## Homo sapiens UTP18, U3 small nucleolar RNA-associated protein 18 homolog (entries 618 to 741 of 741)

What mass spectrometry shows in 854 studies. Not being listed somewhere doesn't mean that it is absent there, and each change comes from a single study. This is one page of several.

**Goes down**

• day 15 of differentiation vs day 0, wild type, in human LUHMES cells differentiated towards neurons in culture: 3.8x (n=3)
• long-term estrogen-deprived (LTED) cells in their own estrogen-free medium vs parental cells in normal medium, in human MCF7 breast cancer cells: 1.9x (n=3)
• long-term estrogen deprivation vs parental regular medium, in human MCF7 breast cancer cells: 1.8x (n=3)
• palbociclib (7 days) vs DMSO, in serum-containing medium, in human MDA-MB-231 breast cancer cells: 2.6x (n=2)
• palbociclib (7 days) vs DMSO, serum-free medium for the last 24 h, in human MDA-MB-231 breast cancer cells: 2x (n=3)
• BMH-21 (18 h) vs untreated, in human MDA-MB-231 breast cancer cells: 2.4x (n=5)
• MDA-MB-231 triple-negative breast cancer cells vs non-tumorigenic MCF-10A cells, in human MDA-MB-231 breast cancer cells vs human MCF-10A breast epithelial cells: 2.1x (n=9)
• BCL2 inhibitor (72 h) vs DMSO, in human high-grade serous ovarian cancer cells: 1.5x (n=3)
• MEK inhibitor (72 h) vs DMSO, in human high-grade serous ovarian cancer cells: 1.8x (n=3)
• RMC-7977 (168 h) vs DMSO, in human PANC-1 pancreatic cancer cells: 1.6x (n=3)
• 500 nM brequinar (24 h) vs DMSO, in human PaTu-8902 pancreatic cancer cells: 1.4x (n=3)
• 5 uM brequinar (24 h) vs DMSO, in human PaTu-8902 pancreatic cancer cells: 2.4x (n=3)
• 500 nM brequinar (7 days) vs DMSO, in human PaTu-8902 pancreatic cancer cells: 2.6x (n=3)
• 5 uM brequinar (7 days) vs DMSO, in human PaTu-8902 pancreatic cancer cells: 5x (n=3)
• 5 uM brequinar (24 h) vs DMSO, in human PaTu-8988T pancreatic cancer cells: 5.8x (n=3)
• PC3 prostate cancer cells vs benign RWPE-1 cells, both in MEM, in human PC3 prostate cancer cells vs human RWPE-1 benign prostate epithelial cells: 1.5x (n=3)
• doxycycline-induced EWSR1-FLI1 knockdown vs untreated, in human RD-ES Ewing sarcoma cells with doxycycline-inducible EWSR1-FLI1 shRNA: 1.6x (n=3)
• day 3 vs day 0 of neuronal induction, 2D culture, in human ReNcell neural stem cells differentiated into neurons: 2x (n=2)
• day 8 vs day 0 of neuronal induction, 2D culture, in human ReNcell neural stem cells differentiated into neurons: 2.8x (n=2)
• day 18 vs day 0 of neuronal induction, 2D culture, in human ReNcell neural stem cells differentiated into neurons: 2.3x (n=2)
• day 3 vs day 0 of neuronal induction, 3D culture, in human ReNcell neural stem cells differentiated into neurons: 1.7x (n=2)
• day 8 vs day 0 of neuronal induction, 3D culture, in human ReNcell neural stem cells differentiated into neurons: 1.5x (n=2)
• palbociclib 6 days vs 2 days, in human RPE1 cells arrested in G1 with palbociclib: 1.4x (n=3)
• palbociclib alone (enlarged) vs palbociclib plus Torin1 for 6 days, in human RPE1 cells arrested in G1 with palbociclib: 1.5x (n=3)
• 6 h recovery vs no recovery after 1.75 mM formaldehyde, wild type, in DNA-cross-linked proteins purified (PxP) from human RPE1 cells: quantified only in WT 0 h (n=3)
• retinoic acid (7 days) vs vehicle, in human SH-SY5Y neuroblastoma cells: 2.1x (n=3)
• differentiated vs undifferentiated, wild type, in human SH-SY5Y neuroblastoma cells: 1.8x (n=3)
• retinoic acid then retinoic acid plus TPA in 3% FBS for 6 days vs undifferentiated, in human SH-SY5Y neuroblastoma cells: 1.5x (n=3)
• oxaliplatin vs untreated, both with OGT knockdown, in human SW620 colorectal cancer cells: 6.8x (n=3)
• PMA-differentiated M0 macrophages vs undifferentiated THP-1 monocytes, in PMA-differentiated human THP-1 macrophages vs human THP-1 cells: 1.7x (n=3)
• DON vs untreated, in human U1 promonocytic cells latently infected with HIV-1: 1.8x (n=3)
• DON plus prostratin vs untreated, in human U1 promonocytic cells latently infected with HIV-1: 1.8x (n=3)
• DON vs untreated, in human U937 promonocytic cells: 1.4x (n=3)
• DON plus prostratin vs untreated, in human U937 promonocytic cells: 1.5x (n=3)
• aging vs control, in human WI-38 fibroblast cells: 1.9x

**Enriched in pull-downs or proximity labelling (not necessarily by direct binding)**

• GFP-ELOF1 pull-down vs GFP alone, after UV, in GFP pull-downs from chromatin-enriched fractions of human cells: 4.1x (n=4)
• mutant GFP-ELOF1 pull-down vs GFP alone, after UV, in GFP pull-downs from chromatin-enriched fractions of human cells: 8x (n=4)
• 45S rRNA FISH+ labeling vs control, in streptavidin pull-downs of biotinylated proteins from fixed human cultured cells: 4x (n=3)
• PHB2-BirA*-Flag pull-down vs BirA*-Flag alone, in streptavidin pull-downs from human cultured cells expressing BirA*-Flag fusions: 3.8x (n=3)
• guanidine-extracted ECM-enriched fraction vs tissue lysis buffer soluble fraction, in engineered vascular tissues (fibrin-based 3D hydrogels) from primary human aortic smooth muscle cells, deglycosylated: 7.1x (n=7)
• BirA*-ARGLU1 pull-down vs BirA* alone, both vehicle-treated, in BioID streptavidin pull-downs of BirA*-ARGLU1 from human Flp-In T-REx 293 cells vs streptavidin pull-downs of BirA* control from human Flp-In T-REx 293 cells: 34x (n=2)
• FLAG-TurboID-UPF1 vs FLAG-TurboID alone, in SMG7 knockout cells with SMG5 knockdown, in streptavidin pull-downs of biotinylated proteins from human Flp-In T-REx 293 cells expressing FLAG-TurboID constructs: quantified only in UPF1 KO+SMG5 KD (n=3)
• ADAR1 p110 wild-type bait vs GFP control bait, no interferon, in tagged-bait pull-downs from human Flp-In T-REx 293 cells: quantified only in p110 WT untreated (n=3)
• ADAR1 p150 wild-type bait vs GFP control bait, no interferon, in tagged-bait pull-downs from human Flp-In T-REx 293 cells: quantified only in p150 WT untreated (n=2)
• ADAR1 p110 wild-type bait vs GFP control bait, interferon treated, in tagged-bait pull-downs from human Flp-In T-REx 293 cells: quantified only in p110 WT IFN (n=3)
• ADAR1 p150 wild-type bait vs GFP control bait, interferon treated, in tagged-bait pull-downs from human Flp-In T-REx 293 cells: quantified only in p150 WT IFN (n=3)
• SRBD1-HA pull-down vs parental cells without HA tag, in anti-HA pull-downs from formaldehyde-crosslinked human HAP1 cells: 2.2x (n=4)
• UTP4-GFP pull-down vs control, in anti-GFP pull-downs from human HCT116 cells: 5.5x (n=3)
• RPS3A-GFP pull-down vs untagged control, in anti-GFP pull-downs from human HCT116 cells: 2.5x (n=3)
• TSR1-GFP pull-down vs untagged control, in anti-GFP pull-downs from human HCT116 cells: 2.9x (n=3)
• RPN11-tag pull-down vs untagged wild-type control, both crosslinked, in streptavidin pull-downs from human HCT116 cells: quantified only in RPN11 bait (n=2)
• RPN11-biotin pull-down vs untagged wild-type control, not crosslinked, in streptavidin pull-downs from human HCT116 cells: 2.8x (n=2)
• ZCCHC4-GFP pull-down vs GFP alone, in anti-GFP pull-downs from human HEK293 cells expressing ZCCHC4-GFP vs anti-GFP pull-downs from human HEK293 cells expressing GFP: 5.3x (n=6)
• wild-type FUBI-eS30-StHA pull-down vs HASt-GFP pull-down, in StrepTactin pull-downs from human HEK293 Flp-In T-REx cells: quantified only in FUBI-eS30 WT (n=3)
• G73,74A FUBI-eS30-StHA pull-down vs HASt-GFP pull-down, in StrepTactin pull-downs from human HEK293 Flp-In T-REx cells: quantified only in G73,74A mutant (n=3)
• G74V FUBI-eS30-StHA pull-down vs HASt-GFP pull-down, in StrepTactin pull-downs from human HEK293 Flp-In T-REx cells: quantified only in G74V mutant (n=3)
• AMP-Rlig1 pull-down vs bead control, unstressed cells, in pull-downs with recombinant AMP-Rlig1 from lysates of human HEK293 Rlig1-knockout cells vs pull-downs with beads alone from lysates of human HEK293 Rlig1-knockout cells: quantified only in AMP-Rlig1 (n=3)
• K57A-Rlig1 pull-down vs bead control, unstressed cells, in pull-downs with recombinant K57A-Rlig1 from lysates of human HEK293 Rlig1-knockout cells vs pull-downs with beads alone from lysates of human HEK293 Rlig1-knockout cells: quantified only in K57A-Rlig1 (n=3)
• AMP-Rlig1 pull-down vs bead control, menadione-treated cells, in pull-downs with recombinant AMP-Rlig1 from lysates of human HEK293 Rlig1-knockout cells vs pull-downs with beads alone from lysates of human HEK293 Rlig1-knockout cells: quantified only in AMP-Rlig1 (n=3)
• K57A-Rlig1 pull-down vs bead control, menadione-treated cells, in pull-downs with recombinant K57A-Rlig1 from lysates of human HEK293 Rlig1-knockout cells vs pull-downs with beads alone from lysates of human HEK293 Rlig1-knockout cells: quantified only in K57A-Rlig1 (n=3)
• Flag-GNL3 pull-down vs Flag vector control pull-down, in anti-Flag pull-downs from human HEK293 cells stably expressing Flag vector or Flag-GNL3: quantified only in Flag-GNL3 (n=3)
• anti-CCT3 IP vs mock IgG IP, cytoplasmic fraction, in pull-downs from the cytoplasmic fraction of DSP-crosslinked human HEK293-F cells: quantified only in cytoplasm CCT3 (n=4)
• wild-type eGFP-FUS co-IP vs FLAG-eGFP control co-IP, in anti-GFP co-IPs from human HEK293T cells expressing eGFP-tagged proteins: quantified only in WT FUS (n=3)
• P525L eGFP-FUS co-IP vs FLAG-eGFP control co-IP, in anti-GFP co-IPs from human HEK293T cells expressing eGFP-tagged proteins: quantified only in P525L FUS (n=3)
• organic solvent extraction followed by Ti4+-IMAC capture vs total cell lysate, in human 293T cells: 25x (n=3)
• organic solvent extraction of cross-linked nucleic acid-protein complexes vs total cell lysate, in human 293T cells: 6.4x (n=3)
• ZBTB11-GFP pull-down vs GFP alone, in anti-GFP chromatin pull-downs from human HEK293T cells with doxycycline-induced GFP-tagged protein: quantified only in ZBTB11-GFP (n=2)
• ZBTB7A-GFP pull-down vs GFP alone, in anti-GFP chromatin pull-downs from human HEK293T cells with doxycycline-induced GFP-tagged protein: quantified only in ZBTB7A-GFP (n=2)
• CEP70 CC1-2 fragment pull-down vs RAF1 control pull-down, in anti-FLAG pull-downs from human HEK293T cells transfected with N-terminal Strep-Flag-tagged constructs: 20x (n=6)
• FLAG-SpCas9 wild type pull-down vs FLAG empty vector, in anti-FLAG pull-downs from human HEK293T cells: 2.3x (n=3)
• HA-PRRC2B long pull-down vs HA-mCherry control, in anti-HA pull-downs from human HEK293T cells transiently expressing HA-tagged proteins: quantified only in PRRC2B long (n=4)
• MBD3-3xFLAG pull-down vs untagged control pull-down, in anti-FLAG pull-downs from nuclear extract of human induced pluripotent stem cells: quantified only in MBD3-FLAG (n=3)
• anti-DCAF1 pull-down vs IgG pull-down, VPR08 (300)-treated cells, in immunoprecipitates from human JJN3 myeloma cells: 2.6x (n=3)
• GFP-FAM111A wild type with doxycycline vs no doxycycline, in GFP-Trap pull-downs from human U2OS cells with doxycycline-inducible GFP-FAM111 constructs: 5x (n=3)
• anti-SUMO2/3 IP vs control IgG IP, in wild-type cells, in immunoprecipitates from human U2OS cells: 2.3x (n=3)
• anti-SUMO2/3 IP vs control IgG IP, in SENP3 knockout cells, in immunoprecipitates from human U2OS cells: 2x (n=3)
• ZBTB48 ChIP vs IgG ChIP, in anti-telomere-factor ChIP pull-downs of crosslinked chromatin from human U2OS cells: 2.6x (n=4)

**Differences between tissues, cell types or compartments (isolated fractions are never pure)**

• late vs early endosomes, infected without amphotericin B, in Homo sapiens A549 cells: 1.6x lower (n=3)
• nucleus vs cytosol, resting cells, in Homo sapiens CD4+ T cells: 6.1x higher (n=3)
• nucleus vs cytoplasm in mock-infected cells, in Homo sapiens cultured cells: 110x higher (n=4)
• FOXJ1-positive vs FOXJ1-negative epithelium, in laser-microdissected epithelial cells from human fallopian tube lesions and high-grade serous carcinoma: 1.9x lower (n=25)
• fibroblasts vs iPSCs, in Homo sapiens: 2.2x lower (n=3)
• foreskin fibroblasts vs H9 embryonic stem cells, in Homo sapiens: 1.6x lower (n=3)
• foreskin fibroblasts vs HS980 embryonic stem cells, in Homo sapiens: 1.6x lower (n=3)
• nuclear vs cytoplasmic fraction, mock-infected, in Homo sapiens foreskin fibroblasts: 43x higher (n=3)
• HCT116 vs HCT15 cells, both with BSA vehicle, in Homo sapiens: 1.9x higher (n=6)
• nuclear fraction vs cytoplasmic fraction, in Homo sapiens HEK293F cells: 18x higher (n=4)
• microsomes vs cell lysate, in human HEK293T cells expressing cleavable epitope-tagged REEP5: 1.8x higher (n=3)
• HUVECs vs iPSCs, in Homo sapiens: 5.3x lower (n=3)
• KURAMOCHI vs OVSAHO cells, in Homo sapiens: 1.7x lower (n=6)
• KURAMOCHI vs NIHOVCAR3 cells, in Homo sapiens: 2.2x lower (n=6)
• CD44-negative GLAST-negative oligodendrocyte-like cells vs CD44-positive GLAST-positive astrocyte-like cells, in sorted cells of the IDH1-mutant astrocytoma-derived line LGG275 after growth factor withdrawal: 1.6x higher (n=3)
• nucleus vs whole cell input, in human neural stem cells: 4.6x higher (n=4)
• nucleus vs cytosol, in human neural stem cells: 4.2x higher (n=4)
• islets vs exocrine tissue, non-pregnant, in Homo sapiens: 1.6x lower (n=6)
• PC3 vs 22RV1 cells, both vehicle controls in full medium, in Homo sapiens: 4x higher (n=2)
• SCC-25 cells vs HSC-6 cells, in Homo sapiens: 2.1x lower (n=3)

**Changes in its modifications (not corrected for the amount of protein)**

• S121 phosphorylation (Q9Y5J1): activation for 6 h vs unstimulated, in human Jurkat T cells: 2.9x higher (n=3)
• S121 phosphorylation (Q9Y5J1): z-VAD-FMK added to carfilzomib vs carfilzomib alone, in human MM.1S multiple myeloma cells: 4.4x lower (n=3)
• S121 phosphorylation (Q9Y5J1): cisplatin for 24 h vs untreated, V5-CT45 cells, in human OVCAR5 ovarian cancer cells: 2.2x higher (n=4)
• S121 phosphorylation (Q9Y5J1): okadaic acid vs untreated, in human retinal pigment epithelial cells: 1.4x lower (n=3)
• S121 phosphorylation (Q9Y5J1): kinase-dead DYRK1A(K188R)-SFB vs wild-type DYRK1A-SFB overexpression, in human RPE-1 retinal pigment epithelial cells: 1.3x lower (n=4)
• S121 phosphorylation (Q9Y5J1): LB-100 (4 µM, 12 h) vs untreated, in human SW-480 colorectal adenocarcinoma cells: 1.5x lower (n=4)
• S121 phosphorylation (Q9Y5J1): MRTX1257 (24 h) vs DMSO, in human SW837 colorectal cancer cells: 1.7x higher (n=4)
• S121 phosphorylation (Q9Y5J1): MRTX1257 (72 h) vs DMSO, in human SW837 colorectal cancer cells: 1.6x higher (n=4)
• S121 and/or S124 phosphorylation (Q9Y5J1): monkeypox virus infection (24 h) vs mock, in human foreskin fibroblast HFF-1 cells: 1.6x higher (n=5)
• S121 and/or S124 phosphorylation (Q9Y5J1): cardiac progenitor cell EVs (30 min) vs PBS, in human HMEC-1 microvascular endothelial cells: 1.8x higher (n=3)
• S124 phosphorylation (Q9Y5J1): okadaic acid vs untreated, in human retinal pigment epithelial cells: 1.4x lower (n=3)
• S124 phosphorylation (Q9Y5J1): 8 days vs 0 min of differentiation, in human pluripotent stem cells differentiating into cerebral organoids: 1.5x lower (n=4)
• S124 phosphorylation (Q9Y5J1): MRTX1257 (72 h) vs DMSO, in human SW837 colorectal cancer cells: 1.5x higher (n=4)
• S205 phosphorylation (Q9Y5J1): okadaic acid vs untreated, in human retinal pigment epithelial cells: 1.6x lower (n=3)
• S206 phosphorylation (Q9Y5J1): overnight delay vs direct processing, both snap-frozen, in mononuclear cells from acute myeloid leukemia patient blood, snap-frozen: 2.5x lower (n=2)
• S206 phosphorylation (Q9Y5J1): okadaic acid vs untreated, in human retinal pigment epithelial cells: 1.6x lower (n=3)
• S206 phosphorylation (Q9Y5J1): DYRK1B-SFB overexpression (doxycycline, 36 h) vs DYRK1B control line, in human RPE1 epithelial cells: 1.5x lower (n=2)
• S206 phosphorylation (Q9Y5J1): LB-100 (4 µM, 12 h) vs untreated, in human SW-480 colorectal adenocarcinoma cells: 1.5x lower (n=4)
• S210 phosphorylation (Q9Y5J1): calcium ionophore-derived EVs (30 min) vs PBS, in human HMEC-1 microvascular endothelial cells: 2.6x higher (n=3)
• S210 phosphorylation (Q9Y5J1): activation for 6 h vs unstimulated, in human Jurkat T cells: 2.7x higher (n=3)
• S210 phosphorylation (Q9Y5J1): z-VAD-FMK added to carfilzomib vs carfilzomib alone, in human MM.1S multiple myeloma cells: 1.7x lower (n=3)
• S210 phosphorylation (Q9Y5J1): lapatinib (2 h) vs DMSO, in human OE19 oesophageal adenocarcinoma cells: 10x higher (n=3)
• S210 phosphorylation (Q9Y5J1): okadaic acid vs untreated, in human retinal pigment epithelial cells: 1.5x lower (n=3)
• S210 phosphorylation (Q9Y5J1): DYRK1B-SFB overexpression (doxycycline, 36 h) vs DYRK1B control line, in human RPE1 epithelial cells: 1.3x lower (n=2)
• S210 phosphorylation (Q9Y5J1): LB-100 (4 µM, 12 h) vs untreated, in human SW-480 colorectal adenocarcinoma cells: 1.7x lower (n=4)
• S55 phosphorylation (Q9Y5J1): 10% serum (10 min) vs untreated, in human DLD-1 cells: 10x higher (n=4)
• T204 phosphorylation (Q9Y5J1): longdaysin (10 µM, 48 h) vs DMSO, in human U2OS cells: 1.4x higher (n=3)